== Homo sapiens PLA2G4D (Cytosolic phospholipase A2 delta) ==

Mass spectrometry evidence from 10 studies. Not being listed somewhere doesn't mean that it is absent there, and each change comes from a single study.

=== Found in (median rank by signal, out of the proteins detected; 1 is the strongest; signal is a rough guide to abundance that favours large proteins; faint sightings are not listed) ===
- stratum corneum; #660 of 3500 (1 study)
- organotypic epidermis; #1300 of 6700 (1 study)
- skin organoid epidermis; #2000 of 7100 (1 study)
- uterine fluid; #1300 of 2400 (1 study)
- exocrine pancreas; #2300 of 6700 (1 study)
- granulosa cells; #3300 of 5700 (1 study)
- cardiac organoids; #4600 of 6600 (1 study)

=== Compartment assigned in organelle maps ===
- nucleus (UniProt gives cytoplasm and cytosol); NCI-H1975 cells

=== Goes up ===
- laser-microdissected inner epidermis (excluding stratum corneum) of human skin biopsies; lesional vs non-lesional skin of psoriasis patients: 2.2x (n=8)

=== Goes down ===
- laser-microdissected cells from formalin-fixed prostate tissue of a patient with signet ring cell carcinoma; signet ring carcinoma cells vs non-cancerous epithelial cells: 6.8x (n=3)

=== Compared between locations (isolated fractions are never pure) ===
- Homo sapiens; islets vs exocrine tissue, non-pregnant: 1.7x lower (n=6)